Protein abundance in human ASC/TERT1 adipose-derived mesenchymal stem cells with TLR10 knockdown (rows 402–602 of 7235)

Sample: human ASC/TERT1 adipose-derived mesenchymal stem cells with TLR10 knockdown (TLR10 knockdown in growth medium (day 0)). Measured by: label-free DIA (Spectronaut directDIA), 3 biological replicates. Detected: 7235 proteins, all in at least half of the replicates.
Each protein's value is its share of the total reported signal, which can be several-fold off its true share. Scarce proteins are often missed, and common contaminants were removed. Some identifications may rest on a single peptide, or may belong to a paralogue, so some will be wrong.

gene,protein_name,abundance (%)
PRKDC,DNA-dependent protein kinase catalytic subunit,0.041
RPN2,Dolichyl-diphosphooligosaccharide--protein glycosyltransferase subunit 2,0.041
CD44,CD44 antigen,0.041
SLC25A3,Solute carrier family 25 member 3,0.041
DYRK4,Dual specificity tyrosine-phosphorylation-regulated kinase 4,0.041
SEC31A,Protein transport protein Sec31A,0.041
EIF3F,Eukaryotic translation initiation factor 3 subunit F,0.041
ITGB1,Integrin beta-1,0.041
CDC37,Hsp90 co-chaperone Cdc37,0.041
STIP1,Stress-induced-phosphoprotein 1,0.041
MAP1B,Microtubule-associated protein 1B,0.041
LRRC59,Leucine-rich repeat-containing protein 59,0.041
AKR1C1,Aldo-keto reductase family 1 member C1,0.041
FBL,rRNA 2'-O-methyltransferase fibrillarin,0.041
IGF2BP2,Insulin-like growth factor 2 mRNA-binding protein 2,0.041
CLIC4,Chloride intracellular channel protein 4,0.041
GARS1,Glycine--tRNA ligase,0.04
UPF2,Regulator of nonsense transcripts 2,0.04
CTTN,Src substrate cortactin,0.04
PABPC4,Polyadenylate-binding protein 4,0.04
ARCN1,Coatomer subunit delta,0.04
FKBP4,Peptidyl-prolyl cis-trans isomerase FKBP4,0.04
DDX39A,ATP-dependent RNA helicase DDX39A,0.04
RPL4,Large ribosomal subunit protein uL4,0.04
RPS13,Small ribosomal subunit protein uS15,0.04
COX7A2,"Cytochrome c oxidase subunit 7A2, mitochondrial",0.039
PSMD13,26S proteasome non-ATPase regulatory subunit 13,0.039
COX7C,"Cytochrome c oxidase subunit 7C, mitochondrial",0.039
RPL32,Large ribosomal subunit protein eL32,0.039
PSMB6,Proteasome subunit beta type-6,0.039
FLNC,Filamin-C,0.038
PEBP1,Phosphatidylethanolamine-binding protein 1,0.038
EIF3B,Eukaryotic translation initiation factor 3 subunit B,0.038
VAT1,Synaptic vesicle membrane protein VAT-1 homolog,0.038
GNPDA1,Glucosamine-6-phosphate deaminase 1,0.038
HNRNPAB,Heterogeneous nuclear ribonucleoprotein A/B,0.038
U2AF2,Splicing factor U2AF 65 kDa subunit,0.038
BCAP29,B-cell receptor-associated protein 29,0.038
PAFAH1B1,Platelet-activating factor acetylhydrolase IB subunit beta,0.038
CBR1,Carbonyl reductase [NADPH] 1,0.037
HNRNPH3,Heterogeneous nuclear ribonucleoprotein H3,0.037
ENO2,Gamma-enolase,0.037
NACA,"Nascent polypeptide-associated complex subunit alpha, muscle-specific form",0.037
PSMC1,26S proteasome regulatory subunit 4,0.037
RPS24,Small ribosomal subunit protein eS24,0.037
PTBP1,Polypyrimidine tract-binding protein 1,0.037
NSUN7,Putative methyltransferase NSUN7,0.037
PDIA5,Protein disulfide-isomerase A5,0.037
DDX39B,Spliceosome RNA helicase DDX39B,0.037
VPS26A,Vacuolar protein sorting-associated protein 26A,0.036
NT5E,5'-nucleotidase,0.036
NAP1L4,Nucleosome assembly protein 1-like 4,0.036
MACROH2A1,Core histone macro-H2A.1,0.036
CAST,Calpastatin,0.036
RPS28,Small ribosomal subunit protein eS28,0.036
MCM7,DNA replication licensing factor MCM7,0.036
RTN4,Reticulon-4,0.036
USO1,General vesicular transport factor p115,0.036
TMEM109,Voltage-gated monoatomic cation channel TMEM109,0.035
NUDC,Nuclear migration protein nudC,0.035
SEC13,Protein SEC13 homolog,0.035
RPS7,Small ribosomal subunit protein eS7,0.035
ANP32A,Acidic leucine-rich nuclear phosphoprotein 32 family member A,0.035
CACYBP,Calcyclin-binding protein,0.035
ALDH9A1,4-trimethylaminobutyraldehyde dehydrogenase,0.035
PSMA1,Proteasome subunit alpha type-1,0.034
PTMA,Prothymosin alpha,0.034
CHMP4B,Charged multivesicular body protein 4b,0.034
FKBP2,Peptidyl-prolyl cis-trans isomerase FKBP2,0.034
DDB1,DNA damage-binding protein 1,0.034
ERP29,Endoplasmic reticulum resident protein 29,0.034
TMED9,Transmembrane emp24 domain-containing protein 9,0.034
LMNB2,Lamin-B2,0.034
DYNC1I2,Cytoplasmic dynein 1 intermediate chain 2,0.034
HNRNPD,Heterogeneous nuclear ribonucleoprotein D0,0.033
EIF4G1,Eukaryotic translation initiation factor 4 gamma 1,0.033
TMPO,"Lamina-associated polypeptide 2, isoforms beta/gamma",0.033
H6PD,GDH/6PGL endoplasmic bifunctional protein,0.033
ILF2,Interleukin enhancer-binding factor 2,0.033
DNAH17,Dynein axonemal heavy chain 17,0.033
PCMT1,Protein-L-isoaspartate(D-aspartate) O-methyltransferase,0.033
CAPN1,Calpain-1 catalytic subunit,0.033
CNN2,Calponin-2,0.033
UBE2L3,Ubiquitin-conjugating enzyme E2 L3,0.033
DHX9,ATP-dependent RNA helicase A,0.033
PDLIM7,PDZ and LIM domain protein 7,0.033
ANXA7,Annexin A7,0.033
EIF4E,Eukaryotic translation initiation factor 4E,0.033
FDPS,Farnesyl pyrophosphate synthase,0.033
RAB2B,Ras-related protein Rab-2B,0.032
PSMC2,26S proteasome regulatory subunit 7,0.032
CCAR2,Cell cycle and apoptosis regulator protein 2,0.032
SEC23A,Protein transport protein Sec23A,0.032
ALDOC,Fructose-bisphosphate aldolase C,0.032
SEC22B,Vesicle-trafficking protein SEC22b,0.032
LTA4H,Leukotriene A-4 hydrolase,0.032
NAP1L1,Nucleosome assembly protein 1-like 1,0.032
DPP4,Dipeptidyl peptidase 4,0.031
LRP1,Prolow-density lipoprotein receptor-related protein 1,0.031
RARS1,"Arginine--tRNA ligase, cytoplasmic",0.031
SWAP70,Switch-associated protein 70,0.031
AKR1A1,Aldo-keto reductase family 1 member A1,0.031
APEX1,DNA repair nuclease/redox regulator APEX1,0.031
ALDH7A1,Alpha-aminoadipic semialdehyde dehydrogenase,0.031
SARNP,SAP domain-containing ribonucleoprotein,0.031
PSMD4,26S proteasome non-ATPase regulatory subunit 4,0.031
PSMA2,Proteasome subunit alpha type-2,0.031
CCT5,T-complex protein 1 subunit epsilon,0.031
GBE1,"1,4-alpha-glucan-branching enzyme",0.031
EMD,Emerin,0.031
MYO1C,Unconventional myosin-Ic,0.031
KLK4,Kallikrein-4,0.031
EFTUD2,116 kDa U5 small nuclear ribonucleoprotein component,0.031
MBNL1,Muscleblind-like protein 1,0.031
ACSL1,Long-chain-fatty-acid--CoA ligase 1,0.031
APRT,Adenine phosphoribosyltransferase,0.031
PFKL,"ATP-dependent 6-phosphofructokinase, liver type",0.031
PLOD2,"Procollagen-lysine,2-oxoglutarate 5-dioxygenase 2",0.03
CORO1C,Coronin-1C,0.03
MYL9,Myosin regulatory light polypeptide 9,0.03
RPS14,Small ribosomal subunit protein uS11,0.03
ARPC2,Actin-related protein 2/3 complex subunit 2,0.03
CAND1,Cullin-associated NEDD8-dissociated protein 1,0.03
GALNT2,Polypeptide N-acetylgalactosaminyltransferase 2,0.03
ELOC,Elongin-C,0.03
HMGB2,High mobility group protein B2,0.03
AP2B1,AP-2 complex subunit beta,0.03
AKR1B1,Aldo-keto reductase family 1 member B1,0.03
CDC42,Cell division control protein 42 homolog,0.03
HEXA,Beta-hexosaminidase subunit alpha,0.03
HNRNPUL2,Heterogeneous nuclear ribonucleoprotein U-like protein 2,0.03
GPI,Glucose-6-phosphate isomerase,0.03
TGM2,Protein-glutamine gamma-glutamyltransferase 2,0.03
ARPC1B,Actin-related protein 2/3 complex subunit 1B,0.03
RTCB,RNA-splicing ligase RtcB homolog,0.029
EIF2S1,Eukaryotic translation initiation factor 2 subunit 1,0.029
AP2A2,AP-2 complex subunit alpha-2,0.029
ANP32B,Acidic leucine-rich nuclear phosphoprotein 32 family member B,0.029
ERP44,Endoplasmic reticulum resident protein 44,0.029
GNS,N-acetylglucosamine-6-sulfatase,0.029
RPL23A,Large ribosomal subunit protein uL23,0.029
UBE2M,NEDD8-conjugating enzyme Ubc12,0.029
ALCAM,CD166 antigen,0.029
SKP1,S-phase kinase-associated protein 1,0.029
RAB1A,Ras-related protein Rab-1A,0.029
TRIM28,Transcription intermediary factor 1-beta,0.029
MESD,LRP chaperone MESD,0.029
ERO1A,ERO1-like protein alpha,0.029
TNPO1,Transportin-1,0.029
PLS1,Plastin-1,0.029
S100A10,Protein S100-A10,0.029
ACTR1A,Alpha-centractin,0.029
IFI16,Gamma-interferon-inducible protein 16,0.029
TXNDC12,Thioredoxin domain-containing protein 12,0.028
PFDN1,Prefoldin subunit 1,0.028
RPL36A,Large ribosomal subunit protein eL42,0.028
FARSB,Phenylalanine--tRNA ligase beta subunit,0.028
DDX3X,ATP-dependent RNA helicase DDX3X,0.028
GLOD4,Glyoxalase domain-containing protein 4,0.028
ERGIC1,Endoplasmic reticulum-Golgi intermediate compartment protein 1,0.028
GNAI2,Guanine nucleotide-binding protein G(i) subunit alpha-2,0.028
ACO2,"Aconitate hydratase, mitochondrial",0.028
ATP5F1C,"ATP synthase F(1) complex subunit gamma, mitochondrial",0.028
IMPDH1,Inosine-5'-monophosphate dehydrogenase 1,0.028
PDHB,"Pyruvate dehydrogenase E1 component subunit beta, mitochondrial",0.028
QDPR,Dihydropteridine reductase,0.028
FAM114A1,Protein NOXP20,0.028
HNRNPUL1,Heterogeneous nuclear ribonucleoprotein U-like protein 1,0.028
RNPEP,Aminopeptidase B,0.028
RPL39/RPL39P5,Large ribosomal subunit protein eL39,0.028
MYO1B,Unconventional myosin-Ib,0.028
SUCLG2,"Succinate--CoA ligase [GDP-forming] subunit beta, mitochondrial",0.028
S100A4,Protein S100-A4,0.028
SNRPD3,Small nuclear ribonucleoprotein Sm D3,0.028
TPT1,Translationally-controlled tumor protein,0.027
EEA1,Early endosome antigen 1,0.027
CNBP,CCHC-type zinc finger nucleic acid binding protein,0.027
HYOU1,Hypoxia up-regulated protein 1,0.027
IPO7,Importin-7,0.027
HSD17B4,Peroxisomal multifunctional enzyme type 2,0.027
ACSL3,Fatty acid CoA ligase Acsl3,0.027
LANCL1,Glutathione S-transferase LANCL1,0.027
DSTN,Destrin,0.027
EIF3A,Eukaryotic translation initiation factor 3 subunit A,0.027
OXCT1,"Succinyl-CoA:3-ketoacid coenzyme A transferase 1, mitochondrial",0.027
LYPLA1,Acyl-protein thioesterase 1,0.027
UQCRC1,"Cytochrome b-c1 complex subunit 1, mitochondrial",0.027
EIF3D,Eukaryotic translation initiation factor 3 subunit D,0.027
SERBP1,SERPINE1 mRNA-binding protein 1,0.027
KIF5B,Kinesin-1 heavy chain,0.027
TFRC,Transferrin receptor protein 1,0.027
PSMD2,26S proteasome non-ATPase regulatory subunit 2,0.027
DDX19B,ATP-dependent RNA helicase DDX19B,0.027
PSMD7,26S proteasome non-ATPase regulatory subunit 7,0.026
ETHE1,"Persulfide dioxygenase ETHE1, mitochondrial",0.026
ATP2A2,Sarcoplasmic/endoplasmic reticulum calcium ATPase 2,0.026
CAMK2D,Calcium/calmodulin-dependent protein kinase type II subunit delta,0.026
PDAP1,28 kDa heat- and acid-stable phosphoprotein,0.026
AP2M1,AP-2 complex subunit mu,0.026
CYC1,"Cytochrome c1, heme protein, mitochondrial",0.026
ARHGAP1,Rho GTPase-activating protein 1,0.026